Title: Homo sapiens K7ERI8 (Ras-related protein Rab-5C)

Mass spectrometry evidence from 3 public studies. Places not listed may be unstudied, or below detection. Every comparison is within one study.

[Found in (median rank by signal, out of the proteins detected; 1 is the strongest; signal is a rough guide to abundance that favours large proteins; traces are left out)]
semen — no. 360 of 1800 (1 study)
786-O cells — no. 850 of 1600 (1 study)
Caki-1 cells — no. 1400 of 2200 (1 study)

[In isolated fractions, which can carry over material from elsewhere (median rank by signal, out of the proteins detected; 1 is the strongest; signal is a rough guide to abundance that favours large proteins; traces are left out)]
MRC-5 cells, membranes — no. 250 of 870 (1 study)